== U3-55K – LD17611p in Drosophila melanogaster ==

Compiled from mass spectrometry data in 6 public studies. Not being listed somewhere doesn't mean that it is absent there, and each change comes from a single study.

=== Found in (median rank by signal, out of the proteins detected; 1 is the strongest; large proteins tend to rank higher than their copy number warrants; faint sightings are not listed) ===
- prepupa	rank 3700 of 6900 (1 study)
- larva	rank 3400 of 5000 (1 study)

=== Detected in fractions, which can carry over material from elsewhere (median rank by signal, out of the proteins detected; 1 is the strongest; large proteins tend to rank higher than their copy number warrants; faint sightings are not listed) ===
- Kc167 cells, nucleus	rank 440 of 3600 (1 study)
- L2-4 cells, final pellet	rank 520 of 3300 (1 study)
- embryo, nucleus	rank 680 of 3600 (1 study)

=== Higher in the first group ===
- Virilizer knockdown vs lacZ control knockdown [Drosophila S2R+ cells]: 1.9-fold (n=4)

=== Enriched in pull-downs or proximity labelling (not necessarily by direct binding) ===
- UV crosslinked vs non-crosslinked [oligo-dT polyA+ RNA pull-downs from Drosophila S2 cells]: 14-fold (n=3)